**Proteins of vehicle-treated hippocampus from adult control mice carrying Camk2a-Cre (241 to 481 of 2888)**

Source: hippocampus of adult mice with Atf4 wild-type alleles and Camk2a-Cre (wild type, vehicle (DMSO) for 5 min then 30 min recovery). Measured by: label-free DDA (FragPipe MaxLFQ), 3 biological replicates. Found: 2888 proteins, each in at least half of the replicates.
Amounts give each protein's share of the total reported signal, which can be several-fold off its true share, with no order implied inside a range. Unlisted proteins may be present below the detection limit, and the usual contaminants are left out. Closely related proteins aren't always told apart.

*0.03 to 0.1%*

* Acot13
* Actg1
* Actr1a
* Actr1b
* Actr2
* Add1
* Add2
* Ahcyl1
* Ak1
* Ak3
* Akr1a1
* Aldh5a1
* Ank2
* Anp32a
* Ap1b1
* Ap2s1
* Apoo
* Arf5
* Arl8a
* Arpc2
* Arpc5
* Arpc5l
* Asrgl1
* Atl1
* Atp2a2
* Atp2b2
* Atp5mg
* Atp6v1d
* Atp6v1f
* Atp8a1
* Basp1
* Bdh1
* Brk1
* Bsg
* C1qbp
* Cadm2
* Cadps
* Calb1
* Calr
* Camkv
* Canx
* Cap2
* Capzb
* Cct2
* Cct3
* Cct4
* Cct5
* Cct6a
* Cct7
* Cct8
* Cd47
* Cd81
* Cdc42
* Cds2
* Cisd1
* Ckm
* Cldn11
* Clic4
* Clta
* Cntn1
* Coro1c
* Cotl1
* Cox5a
* Cox6a1
* Cox6b1
* Cox6c
* Cplx2
* Cpt1a
* Csrp1
* Ctbp1
* Ctnna2
* Ctnnb1
* Cyb5b
* Cyfip2
* Cyrib
* Dbi
* Dbn1
* Dctn2
* Ddah1
* Dnajc5
* Dnm1l
* Dnpep
* Dpp6
* Dpysl3
* Dpysl5
* Dstn
* Dync1h1
* Dynll1
* Eef1g
* Eef2
* Eif4a2
* Erc2
* Etfa
* Ezr
* Fasn
* Fbxo2
* Fscn1
* Gad2
* Gap43
* Gars1
* Gda
* Gdi2
* Glo1
* Glod4
* Gls
* Gmfb
* Gnaz
* Gria2
* Gstm5
* Hapln1
* Hnrnpk
* Hpcal4
* Hsp90b1
* Hspa4
* Hspa5
* Icam5
* Idh2
* Igsf8
* Impa1
* Kcnab2
* Kif5c
* Kpnb1
* Ktn1
* Letm1
* Lgi1
* Lin7a
* Lxn
* Mag
* Map1a
* Map1lc3b
* Map2
* Map2k1
* Mapt
* Mtpn
* Naxe
* Ncan
* Ndrg4
* Ndufa10
* Ndufa13
* Ndufa8
* Ndufs1
* Ndufs2
* Ndufs3
* Ndufs4
* Ndufs7
* Ndufv1
* Nfasc
* Nipsnap2
* Nme2
* Npepps
* Nptx1
* Ola1
* Opa1
* Otub1
* Oxct1
* Pafah1b2
* Park7
* Pcbp1
* Pdia3
* Pdia4
* Pdxk
* Pfkl
* Pfkm
* Pfkp
* Phb1
* Phb2
* Phf24
* Phgdh
* Phyhip
* Pitpna
* Plcb1
* Plch1
* Plec
* Ppm1e
* Ppp1cb
* Ppp1cc
* Ppp1r7
* Ppp2ca
* Ppp3r1
* Prdx3
* Prkar2b
* Prkcg
* Prxl2a
* Psma2
* Ptpa
* Ptprz1
* Pura
* Pygb
* Rab11b
* Rab14
* Rab1b
* Rab3b
* Rab3c
* Rab5a
* Rab5c
* Rab6b
* Rala
* Ran
* Rap1gds1
* Rap2b
* Rhoa
* Rhob
* Rps25
* Rtn4
* Sbf1
* Scrn1
* Sdha
* Sdhb
* Septin11
* Septin3
* Septin6
* Sfxn5
* Slc2a3
* Slc6a11
* Slc8a1
* Slc8a2
* Sncb
* St13
* Stx1a
* Suclg1
* Sv2b
* Syngap1
* Tagln3
* Tbcb
* Tkt
* Tomm70
* Tpm3
* Ttyh1
* Tubb1
* Tufm
* Txn
* Ube2n
* Ube2v1
* Ugp2
* Uqcrb
* Uqcrfs1
* Uqcrq
* Usp5
* Vps35

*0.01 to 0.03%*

* Cbr1
* Ndufb4